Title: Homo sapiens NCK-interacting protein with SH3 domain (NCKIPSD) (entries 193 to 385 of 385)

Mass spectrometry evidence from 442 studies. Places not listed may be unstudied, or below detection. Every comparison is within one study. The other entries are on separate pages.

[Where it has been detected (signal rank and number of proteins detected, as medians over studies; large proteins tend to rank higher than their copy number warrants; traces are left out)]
K562 cells  no. 4100 of 7300 (11 studies, middle half 3600 to 4500)
pluripotent stem cells  no. 3700 of 5600 (1 study)
U251 cells  no. 4000 of 6600 (2 studies, 3000 to 4900)
prostate cancer organoids  no. 4100 of 7100 (1 study)
sperm  no. 4000 of 6800 (2 studies, 3400 to 4600)
GAMG cells  no. 4100 of 7000 (2 studies, 4000 to 4200)
MM.1S cells  no. 4100 of 6800 (5 studies, 3200 to 4400)
MM6 cells  no. 3800 of 5900 (1 study)
SKM-1 cells  no. 3800 of 6000 (1 study)
AC16 cells  no. 4000 of 6500 (2 studies, 3800 to 4100)
anterior lens capsule  no. 3600 of 5500 (1 study)
HaCaT cells  no. 4700 of 9000 (2 studies, 3900 to 5500)
KM12 cells  no. 4100 of 6700 (1 study)
MelJuSo cells  no. 4000 of 6700 (1 study)
KM12C cells  no. 4100 of 6800 (1 study)
fibroblasts  no. 4400 of 7600 (1 study)
HEL92.1.7 cells  no. 3800 of 5800 (1 study)
cancer cell lines  no. 4200 of 6900 (2 studies, 4100 to 4300)
cultured breast cell line  no. 4200 of 6900 (1 study)
Huh7 cells (Homo sapiens with SARS coronavirus)  no. 4000 of 6500 (1 study)
HCT-15 cells  no. 3700 of 5400 (1 study)
pericytes (Homo sapiens with Severe acute respiratory syndrome coronavirus 2)  no. 4100 of 6500 (1 study)
Caco-2 cells  no. 4000 of 6300 (2 studies, 3300 to 4800)
U937 cells  no. 3700 of 5400 (2 studies, 3000 to 4400)
OCI-AML2 cells  no. 3900 of 6100 (1 study)
pericytes (Homo sapiens with Human immunodeficiency virus 1 with Severe acute respiratory syndrome coronavirus 2)  no. 4100 of 6500 (1 study)
stem cell-derived cerebral organoids  no. 3800 of 5600 (1 study)
ovarian tumor  no. 4800 of 8900 (1 study)
DKFZ-BT66 cells  no. 3800 of 5700 (1 study)
cancer-associated fibroblasts  no. 4200 of 6700 (2 studies, 3800 to 4500)
medulloblastoma  no. 4500 of 7700 (2 studies, 4000 to 4900)
SH-SY5Y cells  no. 4800 of 8900 (6 studies, 4400 to 6200)
SW1990 cells  no. 4300 of 7000 (1 study)
skin tumor  no. 4100 of 6500 (1 study)
SW1463 cells  no. 4800 of 8600 (1 study)
U-87 MG cells  no. 4600 of 7900 (2 studies, 4100 to 5100)
liver  no. 4300 of 7000 (3 studies, 3600 to 5100)
SW620 cells  no. 4400 of 7300 (2 studies, 4400 to 4500)
mesenchymal stem cells  no. 4500 of 7500 (1 study)
foreskin fibroblasts  no. 4400 of 7200 (1 study)
KG-1a cells  no. 4000 of 6000 (1 study)
SW480 cells  no. 4600 of 7900 (5 studies, 4000 to 4800)
PLB-985 cells  no. 4000 of 5900 (1 study)
colon organoids  no. 4500 of 7500 (1 study)
HL-60 cells  no. 4000 of 5800 (2 studies, 3900 to 4100)
OECM-1 cells  no. 4300 of 6700 (1 study)
OCI-AML5 cells  no. 4000 of 5900 (1 study)
exocrine pancreas  no. 4300 of 6700 (1 study)
iPSC-derived neurons  no. 4700 of 8100 (3 studies, 4400 to 4900)
H1299 cells  no. 4600 of 7500 (2 studies, 4500 to 4600)
lentoid bodies  no. 5000 of 8700 (1 study)
choroid plexus organoids  no. 4200 of 6300 (1 study)
iPSC-derived neural cells  no. 4800 of 8300 (1 study)
jejunal mucosa  no. 4300 of 6400 (1 study)
iPSC-derived endothelial cells  no. 4400 of 6700 (1 study)
colon cancer cells  no. 4200 of 6100 (1 study)
endothelial colony forming cells  no. 4900 of 8300 (1 study)
COR-L24 cells  no. 5000 of 8500 (1 study)
BT-20 cells  no. 4900 of 8100 (1 study)
CD8+ CAR-T cells  no. 4300 of 6400 (1 study)
microglia  no. 4600 of 7200 (1 study)
KM12SM cells  no. 4400 of 6700 (1 study)
iPSC-derived cardiac cells  no. 4500 of 6800 (1 study)
HAP1 cells  no. 4700 of 7300 (6 studies, 3900 to 5600)
iPSC-derived neuronal cells  no. 4800 of 7600 (1 study)
PANC-1 cells  no. 5000 of 8200 (2 studies, 4600 to 5400)
Flp-In 293 cells  no. 4800 of 7700 (1 study)
LNCaP cells  no. 4800 of 7700 (2 studies, 4400 to 5300)
A431 cells  no. 4900 of 7900 (1 study)
Ishikawa cells  no. 4600 of 6800 (1 study)
TEX cells  no. 4600 of 6800 (1 study)
fibroblasts (Homo sapiens with human cytomegalovirus)  no. 4500 of 6600 (1 study)
VCaP cells  no. 4700 of 7100 (1 study)
HEK293 Flp-In cells  no. 5100 of 8400 (1 study)
organotypic epidermis  no. 4600 of 6700 (1 study)
cholangiocytes  no. 4800 of 7500 (1 study)
H460 cells  no. 4600 of 6500 (1 study)
Caco-2 cells (Homo sapiens with Severe acute respiratory syndrome coronavirus 2)  no. 4900 of 7400 (1 study)
iPSC-derived macrophages  no. 5500 of 9100 (1 study)
Calu-3 cells  no. 4900 of 7400 (1 study)
A-498 cells  no. 5000 of 7400 (1 study)
embryonic stem cells  no. 5200 of 8100 (4 studies, 4800 to 5600)
blood outgrowth endothelial cells  no. 5300 of 8300 (1 study)
A549 cells (Homo sapiens with Influenza A virus)  no. 5400 of 8600 (1 study)
SEM cells  no. 5200 of 8100 (1 study)
Calu-3 cells (Homo sapiens with Severe acute respiratory syndrome coronavirus 2)  no. 5000 of 7400 (2 studies, 4900 to 5100)
NCI-H660 cells  no. 5700 of 9500 (1 study)
Ewing sarcoma cells  no. 5000 of 7300 (1 study)
BE(2)-C cells  no. 5100 of 7400 (1 study)
NCI-H929 cells  no. 5500 of 8500 (1 study)
MD55A3 cells  no. 5200 of 7700 (1 study)
MEL202 R625G-DEG cells  no. 5300 of 7900 (1 study)
lung endothelial cells  no. 5500 of 8500 (1 study)
pancreatic tumor  no. 5400 of 8200 (2 studies, 5000 to 5700)
RC-K8 cells  no. 5300 of 7800 (1 study)
urothelial cells  no. 5200 of 7500 (1 study)
kidney endothelial cells  no. 5500 of 8500 (1 study)
cardiac endothelial cells  no. 5500 of 8400 (1 study)
T-ALL cells  no. 5200 of 7500 (1 study)
brain endothelial cells  no. 5600 of 8500 (1 study)
liver endothelial cells  no. 5600 of 8400 (1 study)
T-REx-293 cells  no. 5800 of 8900 (1 study)
aortic endothelial cells  no. 5800 of 8600 (1 study)
iPSC-derived dopaminergic neurons  no. 6000 of 8800 (1 study)
head and neck squamous cell carcinoma tumor  no. 6400 of 9200 (1 study)

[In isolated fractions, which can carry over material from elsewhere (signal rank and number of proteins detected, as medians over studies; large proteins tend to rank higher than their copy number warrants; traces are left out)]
angular gyrus, sarkosyl-insoluble fraction  no. 440 of 7500 (1 study)
brain white matter, myelin  no. 360 of 4600 (1 study)
cerebral cortex, insoluble fraction  no. 240 of 1200 (1 study)
frontal cortex, sarkosyl-insoluble fraction  no. 380 of 2100 (1 study)
cerebral cortex, sarkosyl-insoluble fraction  no. 410 of 1800 (1 study)
blood plasma, depleted of abundant proteins  no. 660 of 3900 (2 studies, 110 to 1200)
brain, sarkosyl-insoluble fraction  no. 720 of 2500 (1 study)
angular gyrus, Sarkosyl-soluble fraction  no. 960 of 4000 (1 study)
cerebral cortex, synaptoneurosomes  no. 1100 of 5400 (1 study)
glioblastoma cells, mitochondria-associated membranes  no. 1700 of 7500 (1 study)

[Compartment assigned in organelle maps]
cytosol (UniProt gives nucleus)  NCI-H727 cells, SGBS adipocytes, THP-1 cells
cytosol, including cytoskeleton (UniProt gives nucleus)  MCF7 cells
actin cytoskeleton (UniProt gives nucleus)  HEK293 cells

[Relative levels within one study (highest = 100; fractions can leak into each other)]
liver sinusoidal endothelial cells 100, hepatic stellate cells 27, Kupffer cells 7
RPMI-7951 cells 100, A375 cells 100, SH-4 cells 58, G-361 cells 55, down to SK-MEL-3 cells 50
HEK293T cells 100, RPE1 cells 85, HCT116 cells 58, U2OS cells 48
HuH-6 cells 100, HuH-1 cells 100, HepG2 cells 73, Huh7 cells 70, down to SNU-182 cells 31
NCI-H1975 cells 100, SK-MEL-2 cells 86, LPS141 cells 69, BLM cells 67, down to A431 cells 26
HuH-1 cells 100, Huh-6 cells 100, HepG2 cells 73, Huh7 cells 70, down to PH5CM-LTb1 cells 20

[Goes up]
human 22Rv1 prostate cancer cells vs human RWPE-1 benign prostate epithelial cells | 22Rv1 prostate cancer cells vs benign RWPE-1 cells, both in MEM | 2.1x (n=3)
primary B cells isolated from human peripheral blood and cultured | EBV infection (4 days) vs uninfected | 3.5x (n=3)
primary B cells isolated from human peripheral blood and cultured | EBV infection (7 days) vs uninfected | 3.5x (n=3)
primary B cells isolated from human peripheral blood and cultured | EBV infection (14 days) vs uninfected | 3.5x (n=3)
primary B cells isolated from human peripheral blood and cultured | EBV infection (28 days) vs uninfected | 3.1x (n=3)
adipocytes differentiated in culture from stromal vascular fraction cells of human subcutaneous adipose tissue | rosiglitazone vs solvent control | 1.7x (n=7)
proliferative early-passage human IMR90 lung fibroblasts | serum starvation (0.01% FBS, 1 day) vs complete medium | 1.7x (n=3)
human induced pluripotent stem cells 201B7 vs human dermal fibroblasts HDF1388 in culture | iPSC 201B7 vs parental dermal fibroblasts | 1.8x (n=3)
human iPSC-derived cardiomyocytes | day 60 vs day 5 of maturation, cTnC D65A mutant | 2.1x (n=3)
immortalized human KM155C25 skeletal muscle satellite cells | differentiation day 4 (96 h) vs proliferating myoblasts (day -1) | 1.6x (n=3)
human MCF7 breast cancer cells | long-term estrogen-deprived (LTED) cells in their own estrogen-free medium vs parental cells in normal medium | 1.5x (n=3)
human PC3 prostate cancer cells vs human RWPE-1 benign prostate epithelial cells | PC3 prostate cancer cells vs benign RWPE-1 cells, both in MEM | 2.2x (n=3)
human RD-ES Ewing sarcoma cells with doxycycline-inducible EWSR1-FLI1 shRNA | doxycycline-induced EWSR1-FLI1 knockdown vs untreated | 1.9x (n=3)
human RPE1 cells arrested in G1 with palbociclib | palbociclib 6 days vs 2 days | 1.7x (n=3)
human SH-SY5Y neuroblastoma cells | FT671 vs DMSO, undifferentiated | 1.7x (n=3)
human SK-HEP-1 hepatocellular carcinoma cells | 3D culture vs 2D culture | 1.6x (n=4)

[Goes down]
human CD4+ T cells infected in vitro with wild-type HIV-1 | tazemetostat vs DMSO, wild-type HIV-1 infection | 1.9x (n=6)
brain microvessels isolated from post-mortem human cortex | development group (neonates and infants) vs children and adults | 1.9x (n=10)
10-week cortical organoids differentiated from human induced pluripotent stem cells vs human induced pluripotent stem cells (UCLiOO017-A-1 line) | cortical organoids (IDMA medium) vs undifferentiated iPSCs | 3.5x (n=3)
10-week cortical organoids differentiated from human induced pluripotent stem cells vs human induced pluripotent stem cells (UCLiOO017-A-1 line) | cortical organoids (BrainPhys medium) vs undifferentiated iPSCs | 2.8x (n=3)
frontal cortex tissue homogenates from human donors | cerebral amyloid angiopathy vs non-demented controls (Braak 0-3) | 1.7x (n=5)
human HEK293T cells | chronic heat stress 39 °C for 1 day vs 37 °C, wild type | 2x (n=3)
AIFM1 complex size-exclusion fractions (100-200 kDa) of lysates from human HEK293T cells | AIFM1 knockout vs wild type | quantified only in Wild type (n=4)
human Hs578T breast cancer cells | CD44 siRNA knockdown vs control | 1.5x (n=3)
H9 human embryonic stem cells differentiating into induced neurons by NGN2 induction | day 4 vs day 0 of neuronal differentiation | 1.5x (n=2)
H9 human embryonic stem cells differentiating into induced neurons by NGN2 induction | day 6 vs day 0 of neuronal differentiation | 1.6x (n=2)
H9 human embryonic stem cells differentiating into induced neurons by NGN2 induction | day 8 vs day 0 of neuronal differentiation | 1.4x (n=2)
H9 human embryonic stem cells differentiating into induced neurons by NGN2 induction | day 10 vs day 0 of neuronal differentiation | 1.5x (n=2)
H9 human embryonic stem cells differentiating into induced neurons by NGN2 induction | day 12 vs day 0 of neuronal differentiation | 1.5x (n=2)
human KOLF2.1J iPSCs differentiated into neurons in culture | day 3 of neuronal differentiation vs undifferentiated iPSCs | 1.7x (n=5)
human KOLF2.1J iPSCs differentiated into neurons in culture | day 7 of neuronal differentiation vs undifferentiated iPSCs | 3x (n=5)
human KOLF2.1J iPSCs differentiated into neurons in culture | day 10 of neuronal differentiation vs undifferentiated iPSCs | 2.6x (n=5)
human KOLF2.1J iPSCs differentiated into neurons in culture | day 14 of neuronal differentiation vs undifferentiated iPSCs | 3.2x (n=5); this study has 2 more such comparisons
human Ff-I01 iPSCs differentiated into hepatocyte-like cells in 2D culture | day 7 of differentiation vs day 0 iPSCs | 1.4x (n=3)
human jejunal enteroids derived from adult stem cells | basal-out suspension culture vs Matrigel culture, both in differentiation medium for 6 days | 2.1x (n=4)
pancreatic cells differentiated in vitro from human embryonic stem cell line HUES8 | day 59 duct-like organoids vs day 13 pancreatic progenitors | 1.4x (n=3)
human SUM159 breast cancer cells | MZ1-resistant vs parental | 1.8x (n=4)
human U-2 OS osteosarcoma cells | CPSF6 knockdown vs non-silencing control, both at 39 °C | quantified only in control 39 °C (n=4)
human WaGa Merkel cell carcinoma cells | TA shRNA knockdown vs no knockdown, both with doxycycline for 9 days | 1.8x (n=3)

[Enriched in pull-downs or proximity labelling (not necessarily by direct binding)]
streptavidin pull-downs of biotinylated proteins from human Flp-In T-REx 293 cells expressing TurboID fusions | TurboID-TMEM192 vs cytosolic TurboID-NES, both after starvation and replenishment | 2.5x (n=3)
streptavidin pull-downs of biotinylated proteins from human HEK293T cells expressing BirA fusions | BirA-SMN vs BirA alone | 11x (n=3)
streptavidin pull-downs of biotinylated proteins from human HEK293T cells expressing BirA fusions | BirA-SMN Y109C vs BirA alone | 10x (n=3)
Af1521 macrodomain pull-downs from human HEK293T cells expressing YFP-PARP14 vs empty control-bead pull-downs from human HEK293T cells expressing YFP-PARP14 | Af1521 beads vs empty beads, with wild-type PARP14 expressed | 2.6x (n=5, technical repeats)
Af1521 macrodomain pull-downs from human HEK293T cells expressing YFP-PARP14 vs empty control-bead pull-downs from human HEK293T cells expressing YFP-PARP14 | Af1521 beads vs empty beads, with macrodomain 1 mutant PARP14 expressed | 2x (n=5, technical repeats)
streptavidin pull-downs of biotin-labelled proteins from MALT1-knockout Jurkat cells reconstituted with UltraID constructs | UltraID-MALT1 wild type vs UltraID-P2A-MALT1 control | quantified only in UltraID-MALT1 wt (n=3)
streptavidin pull-downs of biotinylated proteins from human MRC-5/hTERT lung fibroblasts expressing TurboID fusions | STAT1-TurboID vs TurboID-GFP, both with IFN-α2 for 120 min | quantified only in STAT1 120 min (n=3)
anti-MFN2 immunoprecipitations from human MShef11 embryonic stem cells vs anti-IgG control immunoprecipitations from human MShef11 embryonic stem cells | MFN2 pull-down vs IgG control pull-down, in wild-type cells | 2.1x (n=3)
streptavidin pull-downs of biotinylated proteins from human U87-MG cells expressing doxycycline-induced MX2 constructs with TurboID | MX2-TurboID fusion vs TurboID released from MX2 (T2A control), both infected with HSV-1 | quantified only in MX2 HSV-1 (n=4)

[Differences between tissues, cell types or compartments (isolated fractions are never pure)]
Homo sapiens | primary adipocytes vs stromal vascular fraction | 1.9x higher (n=7)
extracellular vesicles isolated by density gradient from postmortem brain tissue of individuals with Alzheimer's disease | density fraction 4 (endo-lysosomal-enriched EVs) vs fraction 1 (plasma membrane-enriched EVs) | 1.9x higher (n=8)
extracellular vesicles isolated by density gradient from postmortem brain tissue of individuals with Alzheimer's disease | density fraction 8 vs fraction 1 | 3.8x higher (n=5)
Homo sapiens CD4+ T cells | membrane/organelle fraction vs cytosol, resting cells | 2x lower (n=3)
Homo sapiens | fibroblasts vs iPSCs | 1.3x lower (n=3)
Homo sapiens | immortalized HCMEC/D3 cells vs primary HBMVEC | 2.1x higher (n=3)
Homo sapiens | HepG2 cells vs PH5CH hepatocytes | 1.7x higher (n=3)
Homo sapiens | islets vs exocrine tissue, non-pregnant | 1.8x higher (n=6)
laser-microdissected formalin-fixed post-mortem human brain tissue | white matter vs cortex in control brain | 2.1x lower (n=3)

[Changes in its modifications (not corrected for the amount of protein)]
S122 phosphorylation (Q9NZQ3): human cardiac myocytes (HCM) in culture | 10% serum (10 min) vs untreated | 1.6x higher (n=4)
S122 phosphorylation (Q9NZQ3): human HaCaT cells | 10% serum (10 min) vs untreated | 28x higher (n=4)
S122 phosphorylation (Q9NZQ3): human HCT116 cells | Salmonella infection (30 min) vs uninfected | 4.5x higher (n=3)
S122 phosphorylation (Q9NZQ3): human HCT116 cells | Salmonella infection (2 h) vs uninfected | 2.7x higher (n=3)
S122 phosphorylation (Q9NZQ3): human HCT116 cells | Salmonella infection for 2 h vs 30 min | 1.5x lower (n=3)
S122 phosphorylation (Q9NZQ3): human T24 bladder cancer cells | hypoxia and glucose deprivation vs normoxia and glucose-replete | 8x higher (n=3)
S147 phosphorylation (Q9NZQ3): human cardiac myocytes (HCM) in culture | 10% serum (10 min) vs untreated | 65x higher (n=4)
S147 phosphorylation (Q9NZQ3): human DLD-1 cells | 10% serum (10 min) vs untreated | 3x lower (n=4)
T180 phosphorylation (Q9NZQ3): washed blood platelets from healthy adult volunteers | CRP-XL (10 µg/ml, 5 min) vs resting | 1.3x lower (n=5)
T181 phosphorylation (Q9NZQ3): washed blood platelets from healthy adult volunteers | CRP-XL (10 µg/ml, 5 min) vs resting | 1.3x lower (n=5)
T181 phosphorylation (Q9NZQ3): human HCT116 cells | Salmonella infection (30 min) vs uninfected | 2.2x lower (n=3)
T181 phosphorylation (Q9NZQ3): differentiated human SGBS adipocytes at day 12 vs human SGBS preadipocytes | differentiated adipocytes (solvent) vs preadipocytes | 2x lower (n=4)